# Trypanosoma cruzi Calpain-like cysteine peptidase, putative (Tc00.1047053508999.190) [Q4E0D8]

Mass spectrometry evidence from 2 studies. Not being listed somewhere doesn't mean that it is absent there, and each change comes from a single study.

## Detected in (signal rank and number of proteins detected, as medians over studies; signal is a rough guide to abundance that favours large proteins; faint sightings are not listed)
- epimastigotes; rank 170 of 7500 (1 study)
- trypomastigotes; rank 340 of 3400 (1 study)
- cultured cells; rank 510 of 1900 (1 study)
- cultured cells; rank 600 of 1900 (1 study)
- amastigotes; rank 2400 of 4700 (1 study)

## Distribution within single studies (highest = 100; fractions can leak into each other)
- epimastigotes 100, trypomastigotes 43, amastigotes 4

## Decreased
- Trypanosoma cruzi CL Brener parasites | amastigote vs epimastigote stage | 25× (n=8)